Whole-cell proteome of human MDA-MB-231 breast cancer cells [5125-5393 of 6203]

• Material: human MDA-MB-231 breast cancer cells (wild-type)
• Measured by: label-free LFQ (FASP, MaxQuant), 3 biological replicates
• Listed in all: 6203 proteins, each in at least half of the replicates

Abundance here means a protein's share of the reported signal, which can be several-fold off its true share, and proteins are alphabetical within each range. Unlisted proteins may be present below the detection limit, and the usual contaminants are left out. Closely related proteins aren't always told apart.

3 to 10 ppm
• ATP-binding cassette sub-family B member 10, mitochondrial (ABCB10) [Q9NRK6]
• Alpha/beta hydrolase domain-containing protein 17B (ABHD17B) [Q5VST6]
• RAC-gamma serine/threonine-protein kinase (AKT3) [Q9Y243]
• GDP-Man:Man(3)GlcNAc(2)-PP-Dol alpha-1,2-mannosyltransferase (ALG11) [Q2TAA5]
• Arachidonate 5-lipoxygenase-activating protein (ALOX5AP) [P20292]
• N-acetylglucosamine-6-phosphate deacetylase (AMDHD2) [Q9Y303]
• Apoptotic protease-activating factor 1 (APAF1) [O14727]
• DNA dC->dU-editing enzyme APOBEC-3F (APOBEC3F) [Q8IUX4]
• Rho guanine nucleotide exchange factor 11 (ARHGEF11) [O15085]
• Protein ARK2N (ARK2N) [Q96B23]
• Arpin (ARPIN) [Q7Z6K5]
• Late secretory pathway protein AVL9 homolog (AVL9) [Q8NBF6]
• Bcl-2-like protein 12 (BCL2L12) [Q9HB09]
• BolA-like protein 3 (BOLA3) [Q53S33]
• Transcription factor IIIB 90 kDa subunit (BRF1) [Q92994]
• Caspase activity and apoptosis inhibitor 1 (CAAP1) [Q9H8G2]
• Cell adhesion molecule 4 (CADM4) [Q8NFZ8]
• Calpain-5 (CAPN5) [O15484]
• Chromobox protein homolog 8 (CBX8) [Q9HC52]
• Chromodomain-helicase-DNA-binding protein 8 (CHD8) [Q9HCK8]
• Charged multivesicular body protein 7 (CHMP7) [Q8WUX9]
• Chondroitin sulfate synthase 2 (CHPF) [Q8IZ52]
• Chromosome transmission fidelity protein 18 homolog (CHTF18) [Q8WVB6]
• Protein capicua homolog (CIC) [I3L2J0]
• Tetranectin (CLEC3B) [P05452]
• COMM domain-containing protein 7 (COMMD7) [Q86VX2]
• Cellular retinoic acid-binding protein 2 (CRABP2) [P29373]
• CTD nuclear envelope phosphatase 1 (CTDNEP1) [O95476]
• DDB1- and CUL4-associated factor 11 (DCAF11) [Q8TEB1]
• DDB1- and CUL4-associated factor 6 (DCAF6) [Q58WW2]
• DENN domain-containing protein 2B (DENND2B) [P78524]
• Integral membrane protein DGCR2/IDD (DGCR2) [P98153]
• Receptor-binding cancer antigen expressed on SiSo cells (EBAG9) [O00559]
• 3'-5' exoribonuclease 1 (ERI1) [Q8IV48]
• EVI5-like protein (EVI5L) [Q96CN4]
• Protein FAM241B (FAM241B) [Q96D05]
• Protein FAM98C (FAM98C) [Q17RN3]
• Polyphosphoinositide phosphatase (FIG4) [Q92562]
• Alpha-galactosidase A (GLA) [P06280]
• GRAM domain-containing protein 2B (GRAMD2B) [Q96HH9]
• ICOS ligand (ICOSLG) [O75144]
• Immunoglobulin superfamily member 8 (IGSF8) [Q969P0]
• Iron-sulfur cluster assembly 1 homolog, mitochondrial (ISCA1) [Q9BUE6]
• Voltage-gated potassium channel subunit beta-2 (KCNAB2) [Q13303]
• Protein KHNYN (KHNYN) [O15037]
• Uncharacterized protein KIAA1671 (KIAA1671) [Q9BY89]
• Kinesin-like protein KIF20B (KIF20B) [Q96Q89]
• Kinesin-associated protein 3 (KIFAP3) [Q92845]
• LIM domain kinase 1 (LIMK1) [P53667]
• Lysophospholipid acyltransferase 5 (LPCAT3) [Q6P1A2]
• Leucine-rich repeat and calponin homology domain-containing protein 1 (LRCH1) [Q9Y2L9]
• Volume-regulated anion channel subunit LRRC8D (LRRC8D) [Q7L1W4]
• Alpha-mannosidase 2C1 (MAN2C1) [Q9NTJ4]
• Mitogen-activated protein kinase 13 (MAPK13) [O15264]
• Mediator of RNA polymerase II transcription subunit 12 (MED12) [Q93074]
• MHC class I polypeptide-related sequence A (MICA) [Q29983]
• M-phase phosphoprotein 6 (MPHOSPH6) [Q99547]
• Small ribosomal subunit protein bS21m (MRPS21) [P82921]
• Microtubule cross-linking factor 1 (MTCL1) [Q9Y4B5]
• Microtubule cross-linking factor 2 (MTCL2) [O94964]
• N-alpha-acetyltransferase 38, NatC auxiliary subunit (NAA38) [Q9BRA0]
• Neuron navigator 3 (NAV3) [Q8IVL0]
• Condensin-2 complex subunit H2 (NCAPH2) [Q6IBW4]
• NADH dehydrogenase (ubiquinone) complex I, assembly factor 6 (NDUFAF6) [Q330K2]
• Transcriptional repressor NF-X1 (NFX1) [Q12986]
• Kinetochore-associated protein NSL1 homolog (NSL1) [Q96IY1]
• Protein FAN (NSMAF) [Q92636]
• Polyadenylate-binding protein-interacting protein 2 (PAIP2) [Q9BPZ3]
• p21-activated protein kinase-interacting protein 1 (PAK1IP1) [Q9NWT1]
• Retinal rod rhodopsin-sensitive cGMP 3',5'-cyclic phosphodiesterase subunit delta (PDE6D) [O43924]
• PHD finger protein 23 (PHF23) [Q9BUL5]
• Phosphatidylinositol 4-phosphate 5-kinase type-1 alpha (PIP5K1A) [Q99755]
• Phospholipase D1 (PLD1) [Q13393]
• Pleckstrin homology domain-containing family F member 2 (PLEKHF2) [Q9H8W4]
• Arginine/serine-rich protein PNISR (PNISR) [Q8TF01]
• DNA-directed RNA polymerase III subunit RPC6 (POLR3F) [Q9H1D9]
• Ribonuclease P/MRP protein subunit POP5 (POP5) [Q969H6]
• Periostin (POSTN) [Q15063]
• Ras-related protein Rab-43 (RAB43) [Q86YS6]
• Ras-related protein Rap-2c (RAP2C/RAP2A) [Q9Y3L5]
• Rap guanine nucleotide exchange factor 1 (RAPGEF1) [Q13905]
• GTP-binding protein Rit1 (RIT1) [Q92963]
• E3 ubiquitin-protein ligase RNF130 (RNF130) [Q86XS8]
• E3 ubiquitin-protein ligase RNF146 (RNF146) [Q9NTX7]
• E3 ubiquitin-protein ligase RNF25 (RNF25) [Q96BH1]
• Pseudouridylate synthase RPUSD4, mitochondrial (RPUSD4) [Q96CM3]
• Protein strawberry notch homolog 1 (SBNO1) [A3KN83]
• Histone-lysine N-methyltransferase SETD1A (SETD1A) [O15047]
• Histone RNA hairpin-binding protein (SLBP) [Q14493]
• Zinc transporter ZIP1 (SLC39A1) [Q9NY26]
• Cystine/glutamate transporter (SLC7A11) [Q9UPY5]
• SWI/SNF-related matrix-associated actin-dependent regulator of chromatin subfamily A member 2 (SMARCA2) [P51531]
• E3 ubiquitin-protein ligase SMURF1 (SMURF1) [Q9HCE7]
• U4/U6.U5 small nuclear ribonucleoprotein 27 kDa protein (SNRNP27) [Q8WVK2]
• Protein sprouty homolog 2 (SPRY2) [O43597]
• Sterol regulatory element-binding protein 1 (SREBF1) [P36956]
• Microtubule nucleation factor SSNA1 (SSNA1) [O43805]
• Syntaxin-binding protein 4 (STXBP4) [Q6ZWJ1]
• Sin3 histone deacetylase corepressor complex component SDS3 (SUDS3) [Q9H7L9]
• Surfeit locus protein 1 (SURF1) [Q15526]
• Transgelin (TAGLN) [Q01995]
• TRAF family member-associated NF-kappa-B activator (TANK) [Q92844]
• TBC1 domain family member 25 (TBC1D25) [Q3MII6]
• T-complex protein 11-like protein 1 (TCP11L1) [Q9NUJ3]
• Tudor domain-containing protein 3 (TDRD3) [Q9H7E2]
• Transmembrane protein 161B (TMEM161B) [Q8NDZ6]
• Trafficking protein particle complex subunit 2-like protein (TRAPPC2L) [Q9UL33]
• Tripartite motif-containing protein 3 (TRIM3) [O75382]
• Peroxisomal leader peptide-processing protease (TYSND1) [Q2T9J0]
• Ubiquitin-associated domain-containing protein 1 (UBAC1) [Q9BSL1]
• Protein wntless homolog (WLS) [Q5T9L3]
• Protein WWC2 (WWC2) [Q6AWC2]
• Palmitoyltransferase ZDHHC13 (ZDHHC13) [Q8IUH4]
• Zinc finger FYVE domain-containing protein 9 (ZFYVE9) [O95405]
• Zinc finger protein 800 (ZNF800) [Q2TB10]
• E3 ubiquitin-protein ligase ZNRF2 (ZNRF2) [Q8NHG8]

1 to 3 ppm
• ATP-binding cassette sub-family D member 1 (ABCD1) [P33897]
• Probable inactive tRNA-specific adenosine deaminase-like protein 3 (ADAT3) [Q96EY9]
• 1-acyl-sn-glycerol-3-phosphate acyltransferase beta (AGPAT2) [O15120]
• Ankyrin repeat domain-containing protein 50 (ANKRD50) [Q9ULJ7]
• Ankyrin repeat domain-containing protein 54 (ANKRD54) [Q6NXT1]
• Rho guanine nucleotide exchange factor 10 (ARHGEF10) [O15013]
• Alpha-tubulin N-acetyltransferase 1 (ATAT1) [Q5SQI0]
• Beta-1,4-galactosyltransferase 7 (B4GALT7) [Q9UBV7]
• B-cell CLL/lymphoma 7 protein family member B (BCL7B) [Q9BQE9]
• Biogenesis of lysosome-related organelles complex 1 subunit 4 (BLOC1S4) [Q9NUP1]
• Ashwin (C2orf49) [Q9BVC5]
• Coiled-coil domain-containing protein 85B (CCDC85B) [Q15834]
• Cdc42 effector protein 4 (CDC42EP4) [Q9H3Q1]
• Cyclin-dependent kinase 17 (CDK17) [Q00537]
• Mitochondrial tRNA methylthiotransferase CDK5RAP1 (CDK5RAP1) [Q96SZ6]
• Centrin-3 (CETN3) [O15182]
• N-chimaerin (CHN1) [P15882]
• Dual specificity protein kinase CLK3 (CLK3) [P49761]
• Calsyntenin-1 (CLSTN1) [O94985]
• Protein cornichon homolog 1 (CNIH1) [O95406]
• CCR4-NOT transcription complex subunit 6-like (CNOT6L) [Q96LI5]
• CCR4-NOT transcription complex subunit 8 (CNOT8) [Q9UFF9]
• Atypical kinase COQ8A, mitochondrial (COQ8A) [Q8NI60]
• Protein cereblon (CRBN) [Q96SW2]
• Cysteine-rich motor neuron 1 protein (CRIM1) [Q9NZV1]
• Chondroitin sulfate N-acetylgalactosaminyltransferase 2 (CSGALNACT2) [Q8N6G5]
• Di-N-acetylchitobiase (CTBS) [Q01459]
• DCN1-like protein 3 (DCUN1D3) [Q8IWE4]
• Epithelial discoidin domain-containing receptor 1 (DDR1) [Q08345]
• Dehydrogenase/reductase SDR family member 13 (DHRS13) [Q6UX07]
• Probable ATP-dependent RNA helicase DHX34 (DHX34) [Q14147]
• Probable ATP-dependent RNA helicase DHX40 (DHX40) [Q8IX18]
• Distal membrane-arm assembly complex protein 1 (DMAC1) [Q96GE9]
• DNA methyltransferase 1-associated protein 1 (DMAP1) [Q9NPF5]
• Protein DOP1B (DOP1B) [Q9Y3R5]
• Ectoderm-neural cortex protein 1 (ENC1) [O14682]
• Epidermal growth factor receptor kinase substrate 8 (EPS8) [Q12929]
• Proteinase-activated receptor 2 (F2RL1) [P55085]
• 40-kDa huntingtin-associated protein (F8A1) [P23610]
• Acyl-CoA (8-3)-desaturase (FADS1) [O60427]
• Acyl-CoA 6-desaturase (FADS2) [O95864]
• Soluble lamin-associated protein of 75 kDa (FAM169A) [Q9Y6X4]
• rRNA-processing protein FCF1 homolog (FCF1) [Q9Y324]
• Fasciculation and elongation protein zeta-2 (FEZ2) [Q9UHY8]
• FLYWCH family member 2 (FLYWCH2) [Q96CP2]
• Fructosamine-3-kinase (FN3K) [Q9H479]
• Ganglioside-induced differentiation-associated protein 1 (GDAP1) [Q8TB36]
• Gem-associated protein 8 (GEMIN8) [Q9NWZ8]
• D-glucuronyl C5-epimerase (GLCE) [O94923]
• GEM-interacting protein (GMIP) [Q9P107]
• Guanine nucleotide-binding protein subunit alpha-15 (GNA15) [P30679]
• Glucosamine-6-phosphate deaminase 2 (GNPDA2) [Q8TDQ7]
• Huntingtin-interacting protein 1 (HIP1) [O00291]
• HLA class II histocompatibility antigen, DM beta chain (HLA-DMB) [P28068]
• SWI/SNF-related matrix-associated actin-dependent regulator of chromatin subfamily E member 1-related (HMG20B) [Q9P0W2]
• HMG domain-containing protein 4 (HMGXB4) [Q9UGU5]
• (3R)-3-hydroxyacyl-CoA dehydrogenase (HSD17B8) [Q92506]
• Protein-S-isoprenylcysteine O-methyltransferase (ICMT) [O60725]
• Interferon-related developmental regulator 1 (IFRD1) [O00458]
• Intraflagellar transport protein 56 (IFT56) [A0AVF1]
• SOSS complex subunit C (INIP) [Q9NRY2]
• Insulin receptor substrate 1 (IRS1) [P35568]
• Katanin p80 WD40 repeat-containing subunit B1 (KATNB1) [Q9BVA0]
• BTB/POZ domain-containing protein KCTD3 (KCTD3) [Q9Y597]
• Dyslexia-associated protein KIAA0319-like protein (KIAA0319L) [Q8IZA0]
• Kelch-like protein 22 (KLHL22) [Q53GT1]
• Lipoprotein lipase (LPL) [P06858]
• Ligand-dependent nuclear receptor-interacting factor 1 (LRIF1) [Q5T3J3]
• MAD2L1-binding protein (MAD2L1BP) [Q15013]
• tRNA (guanine-N(7)-)-methyltransferase (METTL1) [Q9UBP6]
• [F-actin]-monooxygenase MICAL3 (MICAL3) [Q7RTP6]
• Mid1-interacting protein 1 (MID1IP1) [Q9NPA3]
• MAP kinase-interacting serine/threonine-protein kinase 1 (MKNK1) [Q9BUB5]
• MOB kinase activator 2 (MOB2) [Q70IA6]
• Multiple PDZ domain protein (MPDZ) [O75970]
• NADH-ubiquinone oxidoreductase chain 4 (MT-ND4) [P03905]
• Methionine synthase reductase (MTRR) [Q9UBK8]
• Mitotic-spindle organizing protein 2B (MZT2B/MZT2A) [Q6NZ67]
• Proton-activated chloride channel (PACC1) [Q9H813]
• Poly [ADP-ribose] polymerase 2 (PARP2) [Q9UGN5]
• Phosducin-like protein (PDCL) [Q13371]
• PDZ domain-containing protein 11 (PDZD11) [Q5EBL8]
• Retrotransposon-derived protein PEG10 (PEG10) [Q86TG7]
• 6-phosphofructo-2-kinase/fructose-2,6-bisphosphatase 2 (PFKFB2) [O60825]
• Pleckstrin homology-like domain family A member 2 (PHLDA2) [Q53GA4]
• Progesterone-induced-blocking factor 1 (PIBF1) [Q8WXW3]
• Membrane-associated phosphatidylinositol transfer protein 1 (PITPNM1) [O00562]
• Plasminogen receptor (KT) (PLGRKT) [Q9HBL7]
• DNA-directed RNA polymerase III subunit RPC1 (POLR3A) [O14802]
• POTE ankyrin domain family member I (POTEI) [P0CG38]
• Serine/threonine-protein phosphatase 2A regulatory subunit B'' subunit alpha (PPP2R3A) [Q06190]
• Proline-rich protein PRCC (PRCC) [Q92733]
• Receptor-type tyrosine-protein phosphatase mu (PTPRM) [P28827]
• Pentraxin-related protein PTX3 (PTX3) [P26022]
• tRNA pseudouridine synthase-like 1 (PUSL1) [Q8N0Z8]
• GEL complex subunit OPTI (RAB5IF) [Q9BUV8]
• Ras-specific guanine nucleotide-releasing factor RalGPS2 (RALGPS2) [Q86X27]
• Ran guanine nucleotide release factor (RANGRF) [Q9HD47]
• Ras association domain-containing protein 7 (RASSF7) [Q02833]
• RNA-binding motif protein, X-linked 2 (RBMX2) [Q9Y388]
• Ras and Rab interactor 3 (RIN3) [Q8TB24]
• E3 ubiquitin-protein ligase RNF170 (RNF170) [Q96K19]
• Pseudouridylate synthase RPUSD2 (RPUSD2) [Q8IZ73]
• Ribosomal RNA processing protein 36 homolog (RRP36) [Q96EU6]
• Serine/Arginine-related protein 53 (RSRC1) [Q96IZ7]
• SEC14-like protein 1 (SEC14L1) [Q92503]
• Septin-6 (SEPTIN6) [Q14141]
• Phosphatidylcholine:ceramide cholinephosphotransferase 1 (SGMS1) [Q86VZ5]
• Paired amphipathic helix protein Sin3b (SIN3B) [O75182]
• Spindle and kinetochore-associated protein 3 (SKA3) [Q8IX90]
• Solute carrier family 25 member 44 (SLC25A44) [Q96H78]
• Solute carrier family 2, facilitated glucose transporter member 6 (SLC2A6) [Q9UGQ3]
• Solute carrier family 67 member A1 (SLC67A1) [Q96BI1]
• Sodium/hydrogen exchanger 1 (SLC9A1) [P19634]
• Pre-mRNA-splicing factor SLU7 (SLU7) [O95391]
• SWI/SNF-related matrix-associated actin-dependent regulator of chromatin subfamily A-like protein 1 (SMARCAL1) [Q9NZC9]
• Telomerase-binding protein EST1A (SMG6) [Q86US8]
• Small integral membrane protein 20 (SMIM20) [Q8N5G0]
• Smad nuclear-interacting protein 1 (SNIP1) [Q8TAD8]
• Sorting nexin-24 (SNX24) [Q9Y343]
• Signal peptide peptidase-like 2B (SPPL2B) [Q8TCT7]
• SPRY domain-containing protein 4 (SPRYD4) [Q8WW59]
• Proto-oncogene tyrosine-protein kinase Src (SRC) [P12931]
• Helicase SRCAP (SRCAP) [Q6ZRS2]
• Striatin-interacting protein 2 (STRIP2) [Q9ULQ0]
• Transcription initiation factor TFIID subunit 2 (TAF2) [Q6P1X5]
• Transcription initiation factor TFIID subunit 5 (TAF5) [Q15542]
• Tubulin-specific chaperone cofactor E-like protein (TBCEL) [Q5QJ74]
• Transforming growth factor-beta-induced protein ig-h3 (TGFBI) [Q15582]
• Serine/threonine-protein kinase tousled-like 2 (TLK2) [Q86UE8]
• Toll-like receptor 2 (TLR2) [O60603]
• BOS complex subunit TMEM147 (TMEM147) [Q9BVK8]
• Transmembrane and ubiquitin-like domain-containing protein 2 (TMUB2) [Q71RG4]
• Zinc finger protein RFP (TRIM27) [P14373]
• Gamma-tubulin complex component 6 (TUBGCP6) [Q96RT7]
• Tuftelin (TUFT1) [Q9NNX1]
• Ubiquitin-associated and SH3 domain-containing protein B (UBASH3B) [Q8TF42]
• BRCA1-A complex subunit RAP80 (UIMC1) [Q96RL1]
• Ubiquinol-cytochrome c reductase complex assembly factor 6 (UQCC6) [Q69YU5]
• Ubiquitin-related modifier 1 (URM1) [Q9BTM9]
• Ubiquitin carboxyl-terminal hydrolase 12 (USP12) [O75317]
• Ubiquitin carboxyl-terminal hydrolase 13 (USP13) [Q92995]
• Vesicle-associated membrane protein 2 (VAMP2) [P63027]
• Vacuolar protein sorting-associated protein 26C (VPS26C) [O14972]
• VPS35 endosomal protein-sorting factor-like (VPS35L) [Q7Z3J2]
• WASH complex subunit 3 (WASHC3) [Q9Y3C0]
• WD repeat-containing protein 13 (WDR13) [Q9H1Z4]
• WD repeat domain phosphoinositide-interacting protein 4 (WDR45) [Q9Y484]
• Ubiquitin thioesterase OTU1 (YOD1) [Q5VVQ6]
• Protein yippee-like 5 (YPEL5) [P62699]
• Abscission/NoCut checkpoint regulator (ZFYVE19) [Q96K21]
• Zinc finger FYVE domain-containing protein 26 (ZFYVE26) [Q68DK2]
• Zinc finger protein 687 (ZNF687) [Q8N1G0]